Title: Scamp1 Secretory carrier-associated membrane protein 1, Rattus norvegicus [P56603]

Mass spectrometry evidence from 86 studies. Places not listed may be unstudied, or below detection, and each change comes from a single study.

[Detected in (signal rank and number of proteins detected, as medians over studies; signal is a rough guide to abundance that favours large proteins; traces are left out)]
- cerebellum molecular layer	rank 400 of 5100 (1 study)
- submandibular gland	rank 380 of 4700 (1 study)
- cerebral cortex	rank 530 of 3900 (1 study)
- cultured neuronal cells	rank 710 of 6300 (1 study)
- spermatocytes	rank 600 of 4300 (1 study)
- cerebellar white matter	rank 740 of 4900 (1 study)
- cortical neurons	rank 660 of 3300 (2 studies, 540 to 780)
- INS-1E cells	rank 920 of 6300 (2 studies, 780 to 1100)
- hippocampus	rank 770 of 4200 (10 studies, middle half 540 to 940)
- retina	rank 320 of 690 (1 study)
- spermatids	rank 790 of 4200 (1 study)
- Sertoli cells	rank 820 of 4400 (1 study)
- spinal dorsal horn	rank 560 of 1700 (1 study)
- right atrium	rank 1100 of 5700 (1 study)
- left atrium	rank 1100 of 5600 (1 study)
- nucleus accumbens	rank 1200 of 5900 (2 studies, 670 to 1700)
- spinal cord	rank 1100 of 5500 (4 studies, 600 to 2600)
- neocortex	rank 920 of 3300 (1 study)
- lateral septum	rank 1000 of 3800 (1 study)
- neurointermediate lobe of pituitary	rank 1500 of 7400 (2 studies, 1400 to 1500)
- frontal cortex	rank 1300 of 5800 (2 studies, 640 to 1900)
- atrial cardiomyocytes	rank 1200 of 4400 (1 study)
- R28 cells	rank 1200 of 4200 (1 study)
- left ventricle	rank 1400 of 5400 (1 study)
- brain	rank 1100 of 3200 (9 studies, middle half 930 to 1300)
- PC12 cells	rank 1200 of 3600 (3 studies, 780 to 2000)
- heart ventricle	rank 910 of 2100 (1 study)
- blood	rank 740 of 1400 (1 study)
- right ventricle	rank 1500 of 5300 (1 study)
- cardiomyocytes	rank 1500 of 4700 (2 studies, 630 to 2300)
- NR8383 cells	rank 1600 of 6000 (1 study)
- bone marrow mesenchymal stromal cells	rank 1800 of 7300 (1 study)
- INS-1 832/13 cells	rank 1300 of 3200 (1 study)
- INS-1 cells	rank 1700 of 5000 (1 study)
- medial amygdala	rank 1700 of 4500 (1 study)
- kidney	rank 2200 of 7300 (3 studies, 1900 to 4400)
- biotube graft	rank 1100 of 1600 (1 study)
- lung	rank 2300 of 7600 (2 studies, 1800 to 2900)
- medial prefrontal cortex	rank 1800 of 4500 (1 study)
- oligodendrocyte precursor cells	rank 1600 of 3400 (1 study)
- prostate	rank 1800 of 3900 (1 study)
- cardiac fibroblasts	rank 1700 of 2800 (1 study)
- kidney tubules	rank 2500 of 5900 (1 study)
- glomerulus	rank 2600 of 6200 (1 study)
- testis	rank 1900 of 3100 (3 studies, 1100 to 2500)
- heart left ventricle	rank 2000 of 3300 (4 studies, 1800 to 2300)
- liver	rank 2400 of 4600 (3 studies, 2100 to 3800)
- heart	rank 2300 of 4200 (7 studies, 1200 to 2700)
- primitive heart tube	rank 3200 of 7100 (1 study)
- trigeminal ganglion	rank 2600 of 4800 (1 study)
- heart primordium	rank 3500 of 7200 (1 study)

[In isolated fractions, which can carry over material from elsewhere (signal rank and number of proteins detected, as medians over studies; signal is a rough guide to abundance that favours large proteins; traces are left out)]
- brain, synaptic vesicles	rank 56 of 2300 (2 studies, 52 to 61)
- INS-1E cells, membranes	rank 510 of 9300 (1 study)
- hippocampus, synaptoneurosomes	rank 550 of 3800 (1 study)
- cultured neurons, membranes	rank 440 of 2300 (1 study)
- striatum, membranes	rank 560 of 2400 (1 study)
- L6 myoblasts, membranes	rank 970 of 6200 (1 study)
- liver, microsomes	rank 1100 of 5400 (1 study)
- frontal cortex, synaptosomes	rank 1700 of 6700 (1 study)
- INS-1E cells, nucleus	rank 2300 of 9300 (1 study)

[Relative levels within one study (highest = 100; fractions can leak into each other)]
- fractions of INS-1E cells: membranes 100, whole 52, nucleus 15, cytoplasm 12

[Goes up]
- 3 days of differentiation vs undifferentiated myoblasts [membrane-enriched fraction of rat L6 myoblast cell line differentiated into myotubes]: 1.4× (n=3)
- 7-day myotubes vs undifferentiated myoblasts [membrane-enriched fraction of rat L6 myoblast cell line differentiated into myotubes]: 1.6× (n=3)
- Torin1 vs untreated, wild type [rat RCS chondrosarcoma cells]: 1.7× (n=4)

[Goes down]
- Tbx18 transduction vs GFP transduction [neonatal rat ventricular myocytes in culture]: 1.4× (n=5)

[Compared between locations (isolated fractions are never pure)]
- synaptic vesicle fraction vs synaptosome fraction [Rattus norvegicus brain]: 21× higher (n=3)
- brain vs liver [Rattus norvegicus]: 3.1× higher (n=3)
- cardiac fibroblasts vs cardiomyocytes [Rattus norvegicus]: 2.4× higher (n=3)
- cytoplasm vs total lysate [Rattus norvegicus INS-1E cells]: 5.7× lower (n=3)
- nucleus vs total lysate [Rattus norvegicus INS-1E cells]: 3.8× lower (n=3)
- liver vs brain [Rattus norvegicus]: 7.6× lower (n=8, technical repeats)
- right atrium vs right ventricle [heart tissue of rats]: 1.5× higher (n=3)
- testis vs liver, both fresh frozen [Rattus norvegicus]: 5.2× higher (n=4)
- testis vs kidney [Rattus norvegicus]: 2× higher (n=4)